# Chlorocebus sabaeus TBCB Tubulin folding cofactor B

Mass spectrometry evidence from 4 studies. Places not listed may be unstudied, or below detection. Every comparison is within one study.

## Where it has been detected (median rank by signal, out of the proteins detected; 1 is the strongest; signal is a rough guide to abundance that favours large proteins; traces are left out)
COS-7 cells — no. 910 of 7900 (1 study)
Vero E6 cells (Chlorocebus sabaeus with Severe acute respiratory syndrome coronavirus 2) — no. 1900 of 4400 (3 studies, 1200 to 3200)
Vero E6 cells — no. 3400 of 6100 (1 study)